**Caenorhabditis elegans C04C11.1 (SCP domain-containing protein)**

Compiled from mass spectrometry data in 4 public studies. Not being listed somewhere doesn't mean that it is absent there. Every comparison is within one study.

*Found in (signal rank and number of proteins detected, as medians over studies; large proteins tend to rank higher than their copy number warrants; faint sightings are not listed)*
whole organism — no. 2100 of 3200 (1 study)

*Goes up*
day 6 vs day 0, wild type [insoluble protein aggregates from Caenorhabditis elegans]: 24-fold (n=3)
day 15 vs day 1 of adulthood, wild type [whole adult C. elegans worms]: 1.6-fold (n=4)
adult day 12 vs adult day 2, both control RNAi [whole adult Caenorhabditis elegans worms fed E. coli HT115]: 2.1-fold (n=5)
200 µg/mL silica nanoparticles vs water mock control [whole 4-day-old adult Caenorhabditis elegans EG1285 unc-47p::GFP GABAergic reporter worms]: 2-fold (n=6)